== PE 14:0_14:0 ==

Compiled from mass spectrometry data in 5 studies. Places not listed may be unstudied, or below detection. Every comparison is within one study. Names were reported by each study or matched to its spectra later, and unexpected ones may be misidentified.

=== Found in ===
• head (Drosophila melanogaster) [1 study]
• MCF-7 cells (Homo sapiens) [1 study]
• MIA PaCa-2 cells (Homo sapiens) [1 study]
• feces (Mus musculus) [1 study]

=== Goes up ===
• TLR7 ligand (48 h) vs untreated [bone marrow-derived macrophages from male C57BL/6J mice]: quantified only in TLR7 (n=4)
• TLR9 ligand (48 h) vs untreated [bone marrow-derived macrophages from male C57BL/6J mice]: quantified only in TLR9 (n=4)
• TLR7 ligand (48 h) vs untreated [bone marrow-derived macrophages differentiated in culture from C57BL/6J mice]: quantified only in TLR7 48 h (n=4)
• TLR9 ligand (48 h) vs untreated [bone marrow-derived macrophages differentiated in culture from C57BL/6J mice]: quantified only in TLR9 48 h (n=4)